**lysS (Lysine--tRNA ligase) in Helicobacter pylori**

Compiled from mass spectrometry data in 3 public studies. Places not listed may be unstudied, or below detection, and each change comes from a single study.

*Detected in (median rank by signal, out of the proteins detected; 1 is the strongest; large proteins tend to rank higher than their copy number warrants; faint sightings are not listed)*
cultured cells; no. 270 of 1100 (3 studies, 270 to 430)

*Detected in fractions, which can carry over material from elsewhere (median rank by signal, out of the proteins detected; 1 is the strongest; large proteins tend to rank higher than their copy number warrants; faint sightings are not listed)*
cultured cells, shaving supernatant; no. 200 of 800 (1 study)

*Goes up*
trypsin shaving vs no trypsin, 30 min, unfixed cells, in shaving supernatant of live Helicobacter pylori strain J99 cells: 1.7× (n=4)